# ASAH1 – N-acylsphingosine amidohydrolase 1 in Sus scrofa

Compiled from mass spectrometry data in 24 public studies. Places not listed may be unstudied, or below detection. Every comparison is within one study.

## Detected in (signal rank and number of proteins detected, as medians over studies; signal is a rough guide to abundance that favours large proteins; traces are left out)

pituitary gland | #200 of 6400 (1 study)
oocytes | #240 of 1700 (1 study)
endometrium | #440 of 5100 (1 study)
anterior pituitary cells | #790 of 6400 (1 study)
proximal colon | #610 of 3500 (1 study)
pancreatic ductal organoids | #1100 of 8300 (1 study)
peripheral blood mononuclear cells | #620 of 2800 (1 study)
vocal fold | #490 of 1600 (1 study)
glomerulus | #480 of 1400 (1 study)
lung | #920 of 4600 (1 study)
lung lower lobe | #800 of 3200 (1 study)
lung | #950 of 4200 (2 studies, 840 to 1100)
heart | #760 of 2400 (1 study)
lung upper lobe | #890 of 2900 (1 study)
cerebrospinal fluid | #470 of 740 (1 study)
airway leukocytes | #960 of 2400 (1 study)
liver | #1500 of 5600 (1 study)
granulosa cells | #1400 of 4300 (1 study)
left atrium | #1700 of 5200 (1 study)
small intestine submucosa | #860 of 1300 (1 study)
caudate nucleus | #1800 of 5100 (1 study)
right atrium | #1800 of 5200 (1 study)
cerebral cortex | #1900 of 4600 (1 study)
kidney | #1700 of 3300 (1 study)
longissimus dorsi muscle | #2100 of 5100 (1 study)
stomach pylorus | #1700 of 3000 (1 study)
heart left ventricle | #1900 of 3500 (1 study)
pancreas | #2800 of 6500 (2 studies, 2300 to 3300)
right ventricle | #2500 of 5000 (1 study)
left ventricle | #2800 of 5000 (1 study)
cecum | #2400 of 3500 (1 study)

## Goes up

longissimus dorsi muscle of large-body Lijiang pigs | 6 months vs 0 months old, large-body Lijiang pigs | 2× (n=3)
longissimus dorsi muscle of small-body Lijiang pigs | 6 months vs 0 months old, small-body Lijiang pigs | 2.5× (n=3)
skeletal muscle (tibialis cranialis) of 3.5-month-old pigs | Duchenne muscular dystrophy model (DMD exon 52 deletion) vs wild type | 2.2× (n=3)

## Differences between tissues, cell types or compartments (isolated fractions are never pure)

gastrointestinal mucus of adult pig | jejunum vs proximal colon | 1.5× lower (n=3)
heart tissue biopsies of pigs | left atrium vs left ventricle | 3.1× higher (n=3)